## yggL Uncharacterized protein YggL in Escherichia coli

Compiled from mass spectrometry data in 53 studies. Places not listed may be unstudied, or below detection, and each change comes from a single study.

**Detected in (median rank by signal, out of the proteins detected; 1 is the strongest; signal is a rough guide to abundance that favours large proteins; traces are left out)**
* cultured cells (Escherichia coli with Escherichia virus T7)	no. 760 of 2700 (1 study)
* cultured cells	no. 670 of 1700 (43 studies, middle half 510 to 830)
* biofilm	no. 780 of 2100 (2 studies, 680 to 870)
* cultured cells (Escherichia coli with Escherichia phage hildybeyeler)	no. 900 of 2400 (1 study)
* cultured cells (Escherichia coli with Piromyces finnis)	no. 900 of 1600 (1 study)
* SNU-C5 cells (Homo sapiens with Escherichia coli)	no. 6100 of 9100 (1 study)

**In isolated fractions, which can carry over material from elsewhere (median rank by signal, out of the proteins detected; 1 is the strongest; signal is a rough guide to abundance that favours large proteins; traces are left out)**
* cultured cells, 50S ribosomal subunits	no. 38 of 560 (1 study)
* cultured cells, ribosomes	no. 73 of 260 (1 study)
* cultured cells, 50S ribosomal particles	no. 140 of 860 (1 study)
* cultured cells, 40S particles	no. 290 of 1000 (1 study)
* cultured cells, 30S ribosomal particles	no. 300 of 1000 (1 study)
* cultured cells, soluble high molecular weight fraction	no. 480 of 1800 (1 study)

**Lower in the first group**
* periplasmic hGH production (DsbA signal peptide) vs empty vector, in Escherichia coli W3110 Δrha cells carrying a rhamnose-inducible expression vector, grown in LB: quantified only in empty vector (n=3)
* periplasmic hGH production (Hbp signal peptide) vs empty vector, in Escherichia coli W3110 Δrha cells carrying a rhamnose-inducible expression vector, grown in LB: quantified only in empty vector (n=3)
* periplasmic hGH production (OmpA signal peptide) vs empty vector, in Escherichia coli W3110 Δrha cells carrying a rhamnose-inducible expression vector, grown in LB: quantified only in empty vector (n=3)
* nanopillar surface NW-850-5 vs smooth titanium control surface, in Escherichia coli K12 cells recovered from titanium discs after 24 h: 2.4× (n=3)
* hfq deletion vs wild type, in Escherichia coli K-12 MG1655 cells grown in Gutnick minimal medium and nitrogen-starved for 24 h: 2.1× (n=3)
* 0.95 mM glyphosate from start (chronic) vs vehicle control, in Escherichia coli K-12 MG1655 cultures in minimal medium: 1.5× (n=3)
* evolved K4Me2 vs K4e parental strain, during mevalonate production, in engineered formatotrophic Escherichia coli K4 strains carrying the mevalonate pathway plasmid: 2.8× (n=4)
* evolved clones after 18 rounds of adaptive evolution vs starting unevolved strain, in engineered fermentation-deficient Escherichia coli CM15 strain expressing the rBOX fatty-alcohol pathway, grown on glucose in M9 medium: 3.3× (n=3)

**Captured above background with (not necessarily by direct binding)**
* DXPS-ABP 1 adduct pull-down vs biotin control, in pull-downs from Escherichia coli MG1655 lysate with immobilized DXPS-ABP 1 adducts: 4.2× (n=3, technical repeats)